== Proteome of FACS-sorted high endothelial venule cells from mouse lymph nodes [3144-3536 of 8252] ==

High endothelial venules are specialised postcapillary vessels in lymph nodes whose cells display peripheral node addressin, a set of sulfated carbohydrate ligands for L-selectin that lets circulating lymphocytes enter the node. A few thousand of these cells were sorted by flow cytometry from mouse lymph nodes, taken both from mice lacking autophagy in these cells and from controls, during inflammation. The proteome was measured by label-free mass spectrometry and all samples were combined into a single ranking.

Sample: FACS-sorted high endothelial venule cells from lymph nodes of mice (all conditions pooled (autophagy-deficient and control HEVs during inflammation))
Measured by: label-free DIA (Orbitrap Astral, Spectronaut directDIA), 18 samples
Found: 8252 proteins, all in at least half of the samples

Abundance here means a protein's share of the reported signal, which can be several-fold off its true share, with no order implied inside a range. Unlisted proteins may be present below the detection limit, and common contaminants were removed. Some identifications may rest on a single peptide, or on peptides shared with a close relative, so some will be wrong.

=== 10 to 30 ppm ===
Aak1 (AP2-associated protein kinase 1); Abcb7 (Iron-sulfur clusters transporter ABCB7, mitochondrial); Abcc1 (Multidrug resistance-associated protein 1); Abcd1 (ATP-binding cassette sub-family D member 1); Abhd4 ((Lyso)-N-acylphosphatidylethanolamine lipase); Abraxas2 (BRISC complex subunit Abraxas 2); Acad12 (Acyl-Coenzyme A dehydrogenase family, member 12); Acox1 (Peroxisomal acyl-coenzyme A oxidase 1); Acp6 (Lysophosphatidic acid phosphatase type 6); Acss1 (Acetyl-coenzyme A synthetase 2-like, mitochondrial); Acta2 (Actin, aortic smooth muscle); Adcy5 (Adenylate cyclase type 5); Adgrg1 (Adhesion G-protein coupled receptor G1); Ahctf1 (Protein ELYS); Aif1 (Allograft inflammatory factor 1); Aldh16a1 (Aldehyde dehydrogenase family 16 member A1); Alg2 (Alpha-1,3/1,6-mannosyltransferase ALG2).
Anapc1 (Anaphase-promoting complex subunit 1); Ankhd1 (Ankyrin repeat and KH domain containing 1); Anks1a (Ankyrin repeat and SAM domain-containing protein 1A); Apoa4 (Apolipoprotein A-IV); Apoc1 (Apolipoprotein C-I); Arfgap1 (ADP-ribosylation factor GTPase-activating protein 1); Arfgef1 (Brefeldin A-inhibited guanine nucleotide-exchange protein 1); Arg1 (Arginase-1); Arid1b (AT-rich interactive domain-containing protein 1B); Arr3 (Arrestin-C); Asns (Asparagine synthetase [glutamine-hydrolyzing]); Asrgl1 (Isoaspartyl peptidase/L-asparaginase); Ate1 (Arginyl-tRNA--protein transferase 1); Atg3 (Ubiquitin-like-conjugating enzyme ATG3); Atg5 (Autophagy protein 5); Atp6v0a1 (V-type proton ATPase 116 kDa subunit a 1); Atp6v0a2 (V-type proton ATPase 116 kDa subunit a 2).
Atp6v0c (V-type proton ATPase 16 kDa proteolipid subunit c); Atp6v1c1 (V-type proton ATPase subunit C 1); Atp8a1 (Phospholipid-transporting ATPase IA); Bacc1 (BPTF-associated chromatin complex component 1); Bag1 (BAG family molecular chaperone regulator 1); Bcap29 (B-cell receptor-associated protein 29); Bin2 (Bridging integrator 2); Bnip2 (BCL2/adenovirus E1B 19 kDa protein-interacting protein 2); Bzw2 (eIF5-mimic protein 1); C1d (Nuclear nucleic acid-binding protein C1D); C7 (Complement component C7); Cabin1 (Calcineurin binding protein 1); Cactin (Splicing factor Cactin); Card10 (Caspase recruitment domain-containing protein 10); Casp1 (Caspase-1); Casp6 (Caspase-6); Cbr4 (3-oxoacyl-[acyl-carrier-protein] reductase).
Ccdc124 (Coiled-coil domain-containing protein 124); Ccdc90b (Coiled-coil domain-containing protein 90B, mitochondrial); Ccdc93 (Coiled-coil domain-containing protein 93); Cd209b (CD209 antigen-like protein B); Cd68 (Macrosialin); Cdc16 (Cell division cycle protein 16 homolog); Cdc23 (Cell division cycle protein 23 homolog); Cdc26 (Anaphase-promoting complex subunit CDC26); Cdc42ep2 (Cdc42 effector protein 2); Cdc42ep4 (Cdc42 effector protein 4); Cers5 (Ceramide synthase 5); Clcc1 (Chloride channel CLIC-like protein 1); Clec14a (C-type lectin domain family 14 member A); Clns1a (Methylosome subunit pICln); Cmah (Cytidine monophosphate-N-acetylneuraminic acid hydroxylase); Cmbl (Carboxymethylenebutenolidase homolog); Cmc4 (Cx9C motif-containing protein 4).
Cog1 (Conserved oligomeric Golgi complex subunit 1); Cog5 (Conserved oligomeric Golgi complex subunit 5); Commd2 (COMM domain-containing protein 2); Commd5 (COMM domain-containing protein 5); Comtd1 (Catechol O-methyltransferase domain-containing protein 1); Coq9 (Ubiquinone biosynthesis protein COQ9, mitochondrial); Cpsf4 (Cleavage and polyadenylation specificity factor subunit 4); Crnkl1 (Crooked neck-like protein 1); Csf2rb (Cytokine receptor common subunit beta); Cstf2t (Cleavage stimulation factor subunit 2 tau variant); Cstf3 (Cleavage stimulation factor subunit 3); Ctbp2 (C-terminal-binding protein 2); Cul2 (Cullin-2); Cul4b (Cullin-4B); Cuta (Protein CutA); Cwc27 (Spliceosome-associated protein CWC27 homolog); Cxcl12 (Stromal cell-derived factor 1).
Cyyr1 (Cysteine and tyrosine-rich protein 1); Dcaf7 (DDB1- and CUL4-associated factor 7); Dcaf8 (DDB1- and CUL4-associated factor 8); Dctn5 (Dynactin subunit 5); Dcun1d4 (DCN1-like protein 4); Ddx27 (Probable ATP-dependent RNA helicase DDX27); Dennd4c (DENN domain-containing protein 4C); Derpc (Decreased expression in renal and prostate cancer protein); Dffa (DNA fragmentation factor subunit alpha); Dgkz (Diacylglycerol kinase zeta); Dhx16 (RNA helicase); Dip2b (Disco-interacting protein 2 homolog B); Dlc1 (Rho GTPase-activating protein 7); Dlgap4 (Disks large-associated protein 4); Dnajc7 (DnaJ homolog subfamily C member 7); Dph7 (Diphthine methyltransferase); Dus3l (tRNA-dihydrouridine(47) synthase [NAD(P)(+)]-like).
Dyrk1a (Dual specificity tyrosine-phosphorylation-regulated kinase 1A); Echdc1 (Ethylmalonyl-CoA decarboxylase); Edc3 (Enhancer of mRNA-decapping protein 3); Efhd1 (EF-hand domain-containing protein D1); Eif4g3 (Eukaryotic translation initiation factor 4 gamma 3); Elk3 (ETS domain-containing protein Elk-3); Emc6 (ER membrane protein complex subunit 6); Entpd2 (Ectonucleoside triphosphate diphosphohydrolase 2); Epha2 (Ephrin type-A receptor 2); Epx (Eosinophil peroxidase); Ergic3 (Endoplasmic reticulum-Golgi intermediate compartment protein 3); Exoc6 (Exocyst complex component 6); Exosc1 (Exosome complex component CSL4); Exosc5 (Exosome complex component RRP46); Exosc9 (Exosome complex component RRP45); F13b (Coagulation factor XIII B chain); Fbn1 (Fibrillin-1).
Fbxw28 (F-box and WD-40 domain protein 28); Fech (Ferrochelatase, mitochondrial); Fhip2a (FHF complex subunit HOOK interacting protein 2A); Flt4 (Vascular endothelial growth factor receptor 3); Fmod (Fibromodulin); Fndc3a (Fibronectin type-III domain-containing protein 3A); Focad (Focadhesin); Foxk1 (Forkhead box protein K1); Frmpd3 (FERM and PDZ domain containing 3); Fry (Protein furry homolog); Fyttd1 (UAP56-interacting factor); Gaa (Lysosomal alpha-glucosidase); Gabpb1 (GA-binding protein subunit beta-1); Gbe1 (1,4-alpha-glucan-branching enzyme); Gbf1 (Golgi-specific brefeldin A-resistance guanine nucleotide exchange factor 1); Gbp8 (Guanylate-binding protein 8); Gcnt1 (Beta-1,3-galactosyl-O-glycosyl-glycoprotein beta-1,6-N-acetylglucosaminyltransferase).
Gid8 (Glucose-induced degradation protein 8 homolog); Gmds (GDP-mannose 4,6 dehydratase); Gne (Bifunctional UDP-N-acetylglucosamine 2-epimerase/N-acetylmannosamine kinase); Gnpda2 (Glucosamine-6-phosphate deaminase 2); Golt1b (Vesicle transport protein GOT1B); Gpld1 (Phosphatidylinositol-glycan-specific phospholipase D); Grk2 (Beta-adrenergic receptor kinase 1); Gsta3 (Glutathione S-transferase A3); Gsta5 (Glutathione S-transferase); Gtf2f1 (General transcription factor IIF subunit 1); Gtf2f2 (General transcription factor IIF subunit 2); Gtpbp1 (GTP-binding protein 1); H1f10 (H1.10 linker histone); H2-Q6 (Class Ib MHC antigen Qa-2); Hddc2 (5'-deoxynucleotidase HDDC2); Heatr1 (HEAT repeat-containing protein 1); Hfe (Hereditary hemochromatosis protein homolog).
Hgsnat (Heparan-alpha-glucosaminide N-acetyltransferase); Hint3 (Adenosine 5'-monophosphoramidase HINT3); Hip1r (Huntingtin-interacting protein 1-related protein); Hras (GTPase HRas); Hsdl1 (Inactive hydroxysteroid dehydrogenase-like protein 1); Hspa14 (Heat shock 70 kDa protein 14); Hspa4l (Heat shock 70 kDa protein 4L); Hypk (Huntingtin-interacting protein K); Ifi203 (Interferon-activable protein 203); Ifitm2 (Interferon-induced transmembrane protein 2); Ighv7-3 (Ig heavy chain V region MOPC 47A); Igkv19-93 (Immunoglobulin kappa chain variable 19-93); Igkv6-32 (Immunoglobulin kappa variable 6-32); Ikbkg (NF-kappa-B essential modulator); Ilvbl (2-hydroxyacyl-CoA lyase 2); Inpp5a (Inositol polyphosphate-5-phosphatase A); Inppl1 (Phosphatidylinositol 3,4,5-trisphosphate 5-phosphatase 2).
Ints1 (Integrator complex subunit 1); Ints10 (Integrator complex subunit 10); Ipo4 (Importin-4); Irf2bp2 (Interferon regulatory factor 2-binding protein 2); Isg20l2 (Interferon-stimulated 20 kDa exonuclease-like 2); Isy1 (Pre-mRNA-splicing factor ISY1 homolog); Itga9 (Integrin alpha-9); Itgav (Integrin alpha-V); Itpkb (Kinase); Itpr2 (Inositol 1,4,5-trisphosphate-gated calcium channel ITPR2); Jak3 (Tyrosine-protein kinase JAK3); Kdm2a (Lysine-specific demethylase 2A); Khdc4 (KH homology domain-containing protein 4); Kpna1 (Importin subunit alpha-5); Kpna2 (Importin subunit alpha-1); Lactb (Serine beta-lactamase-like protein LACTB, mitochondrial); Larp7 (La-related protein 7).
Lsm1 (U6 snRNA-associated Sm-like protein LSm1); Man1a2 (Mannosyl-oligosaccharide 1,2-alpha-mannosidase IB); Man1b1 (Endoplasmic reticulum mannosyl-oligosaccharide 1,2-alpha-mannosidase); Man2c1 (Alpha-mannosidase 2C1); Mapkapk2 (MAP kinase-activated protein kinase 2); Mars1 (Methionine--tRNA ligase, cytoplasmic); Marveld1 (MARVEL domain-containing protein 1); Max (Protein max); Mcee (Methylmalonyl-CoA epimerase, mitochondrial); Mcts1 (Malignant T-cell-amplified sequence 1); Mlkl (Mixed lineage kinase domain-like protein); Mmgt1 (ER membrane protein complex subunit 5); Mon2 (Protein MON2 homolog); Morf4l1 (Mortality factor 4-like protein 1); Mpc1 (Mitochondrial pyruvate carrier 1); Mrpl10 (Large ribosomal subunit protein uL10m); Mrpl17 (Large ribosomal subunit protein bL17m).
Mrpl4 (Large ribosomal subunit protein uL4m); Mrps28 (Small ribosomal subunit protein bS1m); Mrps5 (Small ribosomal subunit protein uS5m); Mrps9 (Small ribosomal subunit protein uS9m); Mtpap (Poly(A) RNA polymerase, mitochondrial); Mvb12a (Multivesicular body subunit 12A); Naa10 (N-alpha-acetyltransferase 10); Nbas (Neuroblastoma amplified sequence); Nckipsd (NCK-interacting protein with SH3 domain); Ndufaf3 (NADH dehydrogenase [ubiquinone] 1 alpha subcomplex assembly factor 3); Nek7 (Serine/threonine-protein kinase Nek7); Nelfcd (Negative elongation factor D); Nemp1 (Nuclear envelope integral membrane protein 1); Nkiras2 (NF-kappa-B inhibitor-interacting Ras-like protein 2); Nol11 (Nucleolar protein 11); Nosip (Nitric oxide synthase-interacting protein); Nostrin (Nostrin).
Npm3 (Nucleoplasmin-3); Nqo1 (NAD(P)H dehydrogenase [quinone] 1); Nsun2 (RNA cytosine C(5)-methyltransferase NSUN2); Nub1 (NEDD8 ultimate buster 1); Nudcd2 (NudC domain-containing protein 2); Nudt16 (U8 snoRNA-decapping enzyme); Nudt16l1 (Tudor-interacting repair regulator protein); Nxt1 (NTF2-related export protein 1); Opa3 (Optic atrophy 3 protein homolog); P01644 (Ig kappa chain V-V region HP R16.7); P2rx4 (P2X purinoceptor 4); Pabpc4 (Polyadenylate-binding protein); Paf1 (RNA polymerase II-associated factor 1 homolog); Pam16 (Mitochondrial import inner membrane translocase subunit TIM16); Pcnt (Pericentrin); Pdk1 ([Pyruvate dehydrogenase (acetyl-transferring)] kinase isozyme 1, mitochondrial); Pdk3 ([Pyruvate dehydrogenase (acetyl-transferring)] kinase isozyme 3, mitochondrial).
Pf4 (Platelet factor 4); Pfn3 (Profilin-3); Pglyrp1 (Peptidoglycan recognition protein 1); Phactr1 (Phosphatase and actin regulator 1); Phgdh (D-3-phosphoglycerate dehydrogenase); Pik3c2a (Phosphatidylinositol 4-phosphate 3-kinase C2 domain-containing subunit alpha); Pik3r4 (Phosphoinositide 3-kinase regulatory subunit 4); Pin4 (Peptidyl-prolyl cis-trans isomerase NIMA-interacting 4); Pip4k2c (Phosphatidylinositol 5-phosphate 4-kinase type-2 gamma); Pitpnm2 (Membrane-associated phosphatidylinositol transfer protein 2); Pkn2 (Serine/threonine-protein kinase N2); Pla2g15 (Lysosomal phospholipase A and acyltransferase); Plcl2 (Inactive phospholipase C-like protein 2); Pld4 (5'-3' exonuclease PLD4); Plscr4 (Phospholipid scramblase 4); Pltp (Phospholipid transfer protein); Pold1 (DNA polymerase delta catalytic subunit).
Poldip2 (Polymerase delta-interacting protein 2); Polr2g (DNA-directed RNA polymerase II subunit RPB7); Polr2l (DNA-directed RNA polymerases I, II, and III subunit RPABC5); Pon3 (Serum paraoxonase/lactonase 3); Pop1 (Processing of 1, ribonuclease P/MRP family, (S. cerevisiae)); Ppil3 (Peptidyl-prolyl cis-trans isomerase-like 3); Ppm1b (Protein phosphatase 1B); Ppp1r13b (Apoptosis-stimulating of p53 protein 1); Ppp1r8 (Nuclear inhibitor of protein phosphatase 1); Ppp2cb (Serine/threonine-protein phosphatase 2A catalytic subunit beta isoform); Prkag1 (5'-AMP-activated protein kinase subunit gamma-1); Prkcd (Protein kinase C delta type); Prkra (Interferon-inducible double-stranded RNA-dependent protein kinase activator A); Prrc2a (Protein PRRC2A); Prxl2a (Peroxiredoxin-like 2A); Ptpn23 (Tyrosine-protein phosphatase non-receptor type 23); Ptpn9 (Tyrosine-protein phosphatase non-receptor type 9).
Pum3 (Pumilio homolog 3); Pwp1 (Periodic tryptophan protein 1 homolog); Q80X32 (UPF0461 protein C5orf24 homolog); Qrich1 (Transcriptional regulator QRICH1); Rab25 (Ras-related protein Rab-25); Rab44 (Ras-related protein Rab-44); Rad50 (DNA repair protein RAD50); Rasa4 (Ras GTPase-activating protein 4); Rasgrp2 (RAS guanyl-releasing protein 2); Rbfox2 (RNA binding protein fox-1 homolog 2); Rcor3 (REST corepressor 3); Rdh9 (Cis-retinol/androgen dehydrogenase type 3); Rfx1 (MHC class II regulatory factor RFX1); Rgn (Regucalcin); Rhbdl2 (Rhomboid-related protein 2); Ripk3 (Receptor-interacting serine/threonine-protein kinase 3); Rnaset2a/Rnaset2b (Ribonuclease T2-A).
Rpf2 (Ribosome production factor 2 homolog); Rragc (Ras-related GTP-binding protein C); Rrp9 (U3 small nucleolar RNA-interacting protein 2); Rtf1 (RNA polymerase-associated protein RTF1 homolog); Rtp4 (Receptor-transporting protein 4); S100a1 (Protein S100-A1); Scfd2 (Sec1 family domain-containing protein 2); Sco1 (Protein SCO1 homolog, mitochondrial); Sdr39u1 (Epimerase family protein SDR39U1); Seh1l (Nucleoporin SEH1); Selenot (Thioredoxin reductase-like selenoprotein T); Sema7a (Semaphorin-7A); Septin6 (Septin-6); Serf2 (Small EDRK-rich factor 2); Serpina10 (Protein Z-dependent protease inhibitor); Serpinb3a (Serine (or cysteine) peptidase inhibitor, clade B (ovalbumin), member 3A); Sft2d2 (Vesicle transport protein SFT2B).
Sh3bp4 (SH3 domain-binding protein 4); She (SH2 domain-containing adapter protein E); Shroom2 (Protein Shroom2); Shroom4 (Protein Shroom4); Sigmar1 (Sigma non-opioid intracellular receptor 1); Sil1 (Nucleotide exchange factor SIL1); Slc25a13 (Electrogenic aspartate/glutamate antiporter SLC25A13, mitochondrial); Slc39a10 (Zinc transporter ZIP10); Sord (Sorbitol dehydrogenase); Sp3 (Transcription factor Sp3); Spag7 (Sperm-associated antigen 7); Spg7 (Mitochondrial inner membrane m-AAA protease component paraplegin); Spin1 (Spindlin-1); Srp19 (Signal recognition particle 19 kDa protein); Stab2 (Stabilin-2); Stag2 (Cohesin subunit SA-2); Stat5a (Signal transducer and activator of transcription 5A).
Stim2 (Stromal interaction molecule 2); Stk3 (Serine/threonine-protein kinase 3); Stub1 (E3 ubiquitin-protein ligase CHIP); Syk (Tyrosine-protein kinase SYK); Syngr2 (Synaptogyrin-2); Synj1 (Synaptojanin-1); Taf9b (Transcription initiation factor TFIID subunit 9B); Tamalin (General receptor for phosphoinositides 1-associated scaffold protein); Tamm41 (Phosphatidate cytidylyltransferase, mitochondrial); Tbk1 (Serine/threonine-protein kinase TBK1); Tcaf2 (TRPM8 channel-associated factor 2); Tcirg1 (V-type proton ATPase subunit a); Tdrp (Testis development-related protein); Tes (Testin); Tfip11 (Tuftelin-interacting protein 11); Tgfbr2 (TGF-beta receptor type-2); Them6 (Protein THEM6).
Thyn1 (Thymocyte nuclear protein 1); Tie1 (Tyrosine-protein kinase receptor Tie-1); Tmem176a (Transmembrane protein 176A); Tmem19 (Transmembrane protein 19); Tmem238 (Transmembrane protein 238); Tmem254 (Transmembrane protein 254); Tmem63a (Mechanosensitive cation channel TMEM63A); Tmprss13 (Transmembrane protease serine 13); Tp53bp1 (TP53-binding protein 1); Tpd52 (Tumor protein D52); Tpp2 (Tripeptidyl-peptidase 2); Tprg1l (Tumor protein p63-regulated gene 1-like protein); Trappc1 (Trafficking protein particle complex subunit 1); Trappc2l (Trafficking protein particle complex subunit 2-like protein); Trappc4 (Trafficking protein particle complex subunit 4); Triap1 (TP53-regulated inhibitor of apoptosis 1); Trim34a (E3 ubiquitin-protein ligase TRIM34A).
Trim56 (E3 ubiquitin-protein ligase TRIM56); Trmt2a (tRNA (uracil-5-)-methyltransferase homolog A); Tspan14 (Tetraspanin-14); Tspan31 (Tetraspanin-31); Tubb1 (Tubulin beta-1 chain); Txlna (Alpha-taxilin); Txnrd2 (Thioredoxin reductase 2, mitochondrial); Ube2g2 (Ubiquitin-conjugating enzyme E2 G2); Ubfd1 (Ubiquitin domain-containing protein UBFD1); Ubr7 (Putative E3 ubiquitin-protein ligase UBR7); Ubxn6 (UBX domain-containing protein 6); Unc93b1 (Protein unc-93 homolog B1); Usp15 (Ubiquitin carboxyl-terminal hydrolase 15); Vezf1 (Vascular endothelial zinc finger 1); Virma (Protein virilizer homolog); Vps11 (Vacuolar protein sorting-associated protein 11 homolog); Vps13a (Intermembrane lipid transfer protein VPS13A).
Vps18 (Vacuolar protein sorting-associated protein 18 homolog); Vps26c (Vacuolar protein sorting-associated protein 26C); Vps35l (VPS35 endosomal protein-sorting factor-like); Vwa8 (von Willebrand factor A domain-containing protein 8); Washc1 (WASH complex subunit 1); Wdr13 (WD repeat-containing protein 13); Wdr33 (pre-mRNA 3' end processing protein WDR33); Wrnip1 (ATPase WRNIP1); Xpc (DNA repair protein complementing XP-C cells homolog); Xpo5 (Exportin-5); Yipf6 (Protein YIPF6); Ylpm1 (YLP motif-containing protein 1); Ythdc1 (YTH domain-containing protein 1); Ythdf3 (YTH domain-containing family protein 3); Zbp1 (Z-DNA-binding protein 1); Zbtb33 (Transcriptional regulator Kaiso); Zc3h4 (Zinc finger CCCH domain-containing protein 4).
Zmynd11 (Zinc finger MYND domain-containing protein 11); Znf593 (Zinc finger protein 593).